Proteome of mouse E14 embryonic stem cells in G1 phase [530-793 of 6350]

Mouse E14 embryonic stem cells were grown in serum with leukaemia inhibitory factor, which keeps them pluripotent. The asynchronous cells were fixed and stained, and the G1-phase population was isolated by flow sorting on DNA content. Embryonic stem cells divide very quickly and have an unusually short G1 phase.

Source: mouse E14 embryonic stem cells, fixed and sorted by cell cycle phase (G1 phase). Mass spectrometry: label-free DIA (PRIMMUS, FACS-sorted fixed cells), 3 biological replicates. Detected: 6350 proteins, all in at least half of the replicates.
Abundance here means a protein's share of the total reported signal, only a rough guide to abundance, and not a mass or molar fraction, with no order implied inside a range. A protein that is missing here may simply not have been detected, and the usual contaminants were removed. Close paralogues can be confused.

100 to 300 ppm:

| Gene name | Name |
| --- | --- |
| Aars1 | Alanine--tRNA ligase, cytoplasmic |
| Abcf1 | ATP-binding cassette sub-family F member 1 |
| Acaa1a | 3-ketoacyl-CoA thiolase A, peroxisomal |
| Acin1 | Apoptotic chromatin condensation inducer in the nucleus |
| Aco2 | Aconitate hydratase, mitochondrial |
| Acp1 | Low molecular weight phosphotyrosine protein phosphatase |
| Actl6a | Actin-like protein 6A |
| Actn1 | Alpha-actinin-1 |
| Actr2 | Actin-related protein 2 |
| Ahsa1 | Activator of 90 kDa heat shock protein ATPase homolog 1 |
| Aimp1 | Aminoacyl tRNA synthase complex-interacting multifunctional protein 1 |
| Aldh4a1 | Delta-1-pyrroline-5-carboxylate dehydrogenase, mitochondrial |
| Ank3 | Ankyrin-3 |
| Anp32e | Acidic leucine-rich nuclear phosphoprotein 32 family member E |
| Aprt | Adenine phosphoribosyltransferase |
| Arf4 | ADP-ribosylation factor 4 |
| Arpc2 | Actin-related protein 2/3 complex subunit 2 |
| Atf1 | Cyclic AMP-dependent transcription factor ATF-1 |
| Atxn10 | Ataxin-10 |
| Bag6 | Large proline-rich protein BAG6 |
| Baz2a | Bromodomain adjacent to zinc finger domain protein 2A |
| Bclaf1 | Bcl-2-associated transcription factor 1 |
| Bcr | Breakpoint cluster region protein |
| Bsg | Basigin |
| Bzw2 | eIF5-mimic protein 1 |
| Calm1/Calm2/Calm3 | Calmodulin-1 |
| Capza1 | F-actin-capping protein subunit alpha-1 |
| Ccdc124 | Coiled-coil domain-containing protein 124 |
| Cdc37 | Hsp90 co-chaperone Cdc37 |
| Cdc5l | Cell division cycle 5-like protein |
| Cdk7 | Cyclin-dependent kinase 7 |
| Celf1 | CUGBP Elav-like family member 1 |
| Cfdp1 | Craniofacial development protein 1 |
| Copb1 | Coatomer subunit beta |
| Copb2 | Coatomer subunit beta' |
| Copz1 | Coatomer subunit zeta-1 |
| Cox7c | Cytochrome c oxidase subunit 7C, mitochondrial |
| Cpsf6 | Cleavage and polyadenylation specificity factor subunit 6 |
| Csde1 | Cold shock domain-containing protein E1 |
| Csnk2a1 | Casein kinase II subunit alpha |
| Ctbp1 | C-terminal-binding protein 1 |
| Ctnna1 | Catenin alpha-1 |
| Cttn | Src substrate cortactin |
| Cul4b | Cullin-4B |
| Cycs | Cytochrome c, somatic |
| Dazap1 | DAZ-associated protein 1 |
| Ddost | Dolichyl-diphosphooligosaccharide--protein glycosyltransferase 48 kDa subunit |
| Ddx1 | ATP-dependent RNA helicase DDX1 |
| Ddx18 | ATP-dependent RNA helicase DDX18 |
| Ddx27 | Probable ATP-dependent RNA helicase DDX27 |
| Dek | Protein DEK |
| Dhfr | Dihydrofolate reductase |
| Dhx33 | ATP-dependent RNA helicase DHX33 |
| Dkc1 | H/ACA ribonucleoprotein complex subunit DKC1 |
| Dld | Dihydrolipoyl dehydrogenase, mitochondrial |
| Dnaja1 | DnaJ homolog subfamily A member 1 |
| Dnaja2 | DnaJ homolog subfamily A member 2 |
| Dnajc7 | DnaJ homolog subfamily C member 7 |
| Dnmt1 | DNA (cytosine-5)-methyltransferase 1 |
| Dnmt3a | DNA (cytosine-5)-methyltransferase 3A |
| Dpy30 | Protein dpy-30 homolog |
| Dtymk | Thymidylate kinase |
| Dync1h1 | Cytoplasmic dynein 1 heavy chain 1 |
| Dynll1 | Dynein light chain 1, cytoplasmic |
| Eed | Polycomb protein EED |
| Eftud2 | 116 kDa U5 small nuclear ribonucleoprotein component |
| Ehd1 | EH domain-containing protein 1 |
| Eif2b4 | Translation initiation factor eIF2B subunit delta |
| Eif3i | Eukaryotic translation initiation factor 3 subunit I |
| Eif4e | Eukaryotic translation initiation factor 4E |
| Eif4g2 | Eukaryotic translation initiation factor 4 gamma 2 |
| Eif5 | Eukaryotic translation initiation factor 5 |
| Eif5b | Eukaryotic translation initiation factor 5B |
| Enah | Protein enabled homolog |
| Erc1 | ELKS/Rab6-interacting/CAST family member 1 |
| Erh | Enhancer of rudimentary homolog |
| Etfa | Electron transfer flavoprotein subunit alpha, mitochondrial |
| Etfb | Electron transfer flavoprotein subunit beta |
| Fabp3 | Fatty acid-binding protein, heart |
| Farsa | Phenylalanine--tRNA ligase alpha subunit |
| Farsb | Phenylalanine--tRNA ligase beta subunit |
| Fblim1 | Filamin-binding LIM protein 1 |
| Fh | Fumarate hydratase, mitochondrial |
| Flnb | Filamin-B |
| Ganab | Neutral alpha-glucosidase AB |
| Gars1 | Glycine--tRNA ligase |
| Glo1 | Lactoylglutathione lyase |
| Gnb1 | Guanine nucleotide-binding protein G(I)/G(S)/G(T) subunit beta-1 |
| Gng2 | Guanine nucleotide-binding protein G(I)/G(S)/G(O) subunit gamma-2 |
| Gnl3 | Guanine nucleotide-binding protein-like 3 |
| Got1 | Aspartate aminotransferase, cytoplasmic |
| Gpd2 | Glycerol-3-phosphate dehydrogenase, mitochondrial |
| Grpel1 | GrpE protein homolog 1, mitochondrial |
| Gspt1 | Eukaryotic peptide chain release factor GTP-binding subunit ERF3A |
| Gtpbp4 | GTP-binding protein 4 |
| H2ac21 | Histone H2A type 2-B |
| Hcfc1 | Host cell factor 1 |
| Hikeshi | Protein Hikeshi |
| Hnrnpul2 | Heterogeneous nuclear ribonucleoprotein U-like protein 2 |
| Hspa1l | Heat shock 70 kDa protein 1-like |
| Hsph1 | Heat shock protein 105 kDa |
| Hyou1 | Hypoxia up-regulated protein 1 |
| Iars1 | Isoleucine--tRNA ligase, cytoplasmic |
| Idh2 | Isocitrate dehydrogenase [NADP], mitochondrial |
| Idh3a | Isocitrate dehydrogenase [NAD] subunit alpha, mitochondrial |
| Ifitm3 | Interferon-induced transmembrane protein 3 |
| Ilf3 | Interleukin enhancer-binding factor 3 |
| Jak3 | Tyrosine-protein kinase JAK3 |
| Kif21a | Kinesin-like protein KIF21A |
| Lap3 | Cytosol aminopeptidase |
| Larp1 | La-related protein 1 |
| Larp4 | La-related protein 4 |
| Lars1 | Leucine--tRNA ligase, cytoplasmic |
| Lbr | Delta(14)-sterol reductase LBR |
| Lin28a | Protein lin-28 homolog A |
| Lman2 | Vesicular integral-membrane protein VIP36 |
| Lmna | Prelamin-A/C |
| Lrpprc | Leucine-rich PPR motif-containing protein, mitochondrial |
| Lsm12 | Protein LSM12 |
| Lsm2 | U6 snRNA-associated Sm-like protein LSm2 |
| Lsm3 | U6 snRNA-associated Sm-like protein LSm3 |
| Lyar | Cell growth-regulating nucleolar protein |
| Macroh2a1 | Core histone macro-H2A.1 |
| Mad2l1 | Mitotic spindle assembly checkpoint protein MAD2A |
| Map1lc3b | Microtubule-associated protein 1 light chain 3 beta |
| Map2k1 | Dual specificity mitogen-activated protein kinase kinase 1 |
| Map4 | Microtubule-associated protein 4 |
| Mapk1 | Mitogen-activated protein kinase 1 |
| Mars1 | Methionine--tRNA ligase, cytoplasmic |
| Metap2 | Methionine aminopeptidase 2 |
| Morf4l2 | Mortality factor 4-like protein 2 |
| Mrto4 | mRNA turnover protein 4 homolog |
| Mta2 | Metastasis-associated protein MTA2 |
| Mtap | S-methyl-5'-thioadenosine phosphorylase |
| Mtdh | Protein LYRIC |
| Myef2 | Myelin expression factor 2 |
| Myl12b | Myosin regulatory light chain 12B |
| Myl6 | Myosin light polypeptide 6 |
| Naa15 | N-alpha-acetyltransferase 15, NatA auxiliary subunit |
| Nacc1 | Nucleus accumbens-associated protein 1 |
| Nars1 | Asparagine--tRNA ligase, cytoplasmic |
| Ndufs1 | NADH-ubiquinone oxidoreductase 75 kDa subunit, mitochondrial |
| Ndufs5 | NADH dehydrogenase [ubiquinone] iron-sulfur protein 5 |
| Nop9 | Nucleolar protein 9 |
| Nova2 | RNA-binding protein Nova-2 |
| Nsfl1c | NSFL1 cofactor p47 |
| Nudt21 | Cleavage and polyadenylation specificity factor subunit 5 |
| Nup214 | Nuclear pore complex protein Nup214 |
| Nup98 | Nuclear pore complex protein Nup98-Nup96 |
| Ola1 | Obg-like ATPase 1 |
| Pabpn1 | Polyadenylate-binding protein 2 |
| Pdcd11 | Protein RRP5 homolog |
| Pes1 | Pescadillo homolog |
| Pfdn1 | Prefoldin subunit 1 |
| Pfdn6 | Prefoldin subunit 6 |
| Phgdh | D-3-phosphoglycerate dehydrogenase |
| Pin1 | Peptidyl-prolyl cis-trans isomerase NIMA-interacting 1 |
| Plaa | Phospholipase A-2-activating protein |
| Polr1c | DNA-directed RNA polymerases I and III subunit RPAC1 |
| Polr2a | DNA-directed RNA polymerase II subunit RPB1 |
| Ppa1 | Inorganic pyrophosphatase |
| Ppm1g | Protein phosphatase 1G |
| Ppp1ca | Serine/threonine-protein phosphatase PP1-alpha catalytic subunit |
| Ppp1cc | Serine/threonine-protein phosphatase PP1-gamma catalytic subunit |
| Ppp2r1a | Serine/threonine-protein phosphatase 2A 65 kDa regulatory subunit A alpha isoform |
| Pqbp1 | Polyglutamine-binding protein 1 |
| Prpf8 | Pre-mRNA-processing-splicing factor 8 |
| Prrc2c | Protein PRRC2C |
| Psma2 | Proteasome subunit alpha type-2 |
| Psma5 | Proteasome subunit alpha type-5 |
| Psmb1 | Proteasome subunit beta type-1 |
| Psmb3 | Proteasome subunit beta type-3 |
| Psmd1 | 26S proteasome non-ATPase regulatory subunit 1 |
| Psmd3 | 26S proteasome non-ATPase regulatory subunit 3 |
| Psmd4 | 26S proteasome non-ATPase regulatory subunit 4 |
| Psmd7 | 26S proteasome non-ATPase regulatory subunit 7 |
| Pym1 | Partner of Y14 and mago |
| Qars1 | Glutamine--tRNA ligase |
| Qki | KH domain-containing RNA-binding protein QKI |
| Rab11b | Ras-related protein Rab-11B |
| Rab5c | Ras-related protein Rab-5C |
| Rab6a | Ras-related protein Rab-6A |
| Rangap1 | Ran GTPase-activating protein 1 |
| Rbm14 | RNA-binding protein 14 |
| Rbm25 | RNA-binding protein 25 |
| Rbpms2 | RNA-binding protein with multiple splicing 2 |
| Rdx | Radixin |
| Rel | Proto-oncogene c-Rel |
| Rfc5 | Replication factor C subunit 5 |
| Rhoa | Transforming protein RhoA |
| Rif1 | Telomere-associated protein RIF1 |
| Rnps1 | RNA-binding protein with serine-rich domain 1 |
| Rpa1 | Replication protein A 70 kDa DNA-binding subunit |
| Rpa2 | Replication protein A 32 kDa subunit |
| Rpn2 | Dolichyl-diphosphooligosaccharide--protein glycosyltransferase subunit 2 |
| Rps27l | Small ribosomal subunit protein eS27-like |
| Rrp12 | RRP12-like protein |
| Rrp9 | U3 small nucleolar RNA-interacting protein 2 |
| Rtcb | RNA-splicing ligase RtcB homolog |
| RTRAF | RNA transcription, translation and transport factor protein |
| Sars1 | Serine--tRNA ligase, cytoplasmic |
| Sbds | Ribosome maturation protein SBDS |
| Sec31a | Protein transport protein Sec31A |
| Sec61a1 | Protein transport protein Sec61 subunit alpha isoform 1 |
| Sec61b | Protein transport protein Sec61 subunit beta |
| Septin7 | Septin-7 |
| Sf1 | Splicing factor 1 |
| Sf3a1 | Splicing factor 3A subunit 1 |
| Sf3a3 | Splicing factor 3A subunit 3 |
| Sf3b1 | Splicing factor 3B subunit 1 |
| Sf3b4 | Splicing factor 3B subunit 4 |
| Shmt1 | Serine hydroxymethyltransferase, cytosolic |
| Slc25a4 | ADP/ATP translocase 1 |
| Slc29a1 | Equilibrative nucleoside transporter 1 |
| Slc2a1 | Solute carrier family 2, facilitated glucose transporter member 1 |
| Slc7a5 | Large neutral amino acids transporter small subunit 1 |
| Smarcc1 | SWI/SNF complex subunit SMARCC1 |
| Smc3 | Structural maintenance of chromosomes protein 3 |
| Smu1 | WD40 repeat-containing protein SMU1 |
| Snrpa | U1 small nuclear ribonucleoprotein A |
| Snrpc | U1 small nuclear ribonucleoprotein C |
| Sod2 | Superoxide dismutase [Mn], mitochondrial |
| Spr | Sepiapterin reductase |
| Sptan1 | Spectrin alpha chain, non-erythrocytic 1 |
| Srrt | Serrate RNA effector molecule homolog |
| Srsf5 | Serine/arginine-rich splicing factor 5 |
| Srsf9 | Serine/arginine-rich splicing factor 9 |
| Ssr1 | Translocon-associated protein subunit alpha |
| Ssrp1 | FACT complex subunit SSRP1 |
| Strap | Serine-threonine kinase receptor-associated protein |
| Supt16h | FACT complex subunit SPT16 |
| Tagln2 | Transgelin-2 |
| Tbc1d15 | TBC1 domain family member 15 |
| Tbc1d8b | TBC1 domain family member 8B |
| Tecr | Very-long-chain enoyl-CoA reductase |
| Tfrc | Transferrin receptor protein 1 |
| Tjp2 | Tight junction protein 2 |
| Tle3 | Transducin-like enhancer protein 3 |
| Tnpo1 | Transportin-1 |
| Tnpo2 | Transportin-2 |
| Top1 | DNA topoisomerase 1 |
| Tpr | Nucleoprotein TPR |
| Tpt1 | Translationally-controlled tumor protein |
| Trip12 | E3 ubiquitin-protein ligase TRIP12 |
| Tubb2b | Tubulin beta-2B chain |
| Txndc17 | Thioredoxin domain-containing protein 17 |
| Txnrd1 | Thioredoxin reductase 1, cytoplasmic |
| Uba2 | SUMO-activating enzyme subunit 2 |
| Ubap2 | Ubiquitin-associated protein 2 |
| Ubap2l | Ubiquitin-associated protein 2-like |
| Ube2c | Ubiquitin-conjugating enzyme E2 C |
| Ubfd1 | Ubiquitin domain-containing protein UBFD1 |
| Ubxn2b | UBX domain-containing protein 2B |
| Umps | Uridine 5'-monophosphate synthase |
| Upf1 | Regulator of nonsense transcripts 1 |
| Uqcrc1 | Cytochrome b-c1 complex subunit 1, mitochondrial |
| Uqcrc2 | Cytochrome b-c1 complex subunit 2, mitochondrial |
| Uqcrq | Cytochrome b-c1 complex subunit 8 |
| Usp5 | Ubiquitin carboxyl-terminal hydrolase 5 |
| Vars1 | Valine--tRNA ligase |
| Wdr18 | WD repeat-containing protein 18 |
| Wdr3 | WD repeat-containing protein 3 |
| Wdr43 | WD repeat-containing protein 43 |
| Znrd2 | Protein ZNRD2 |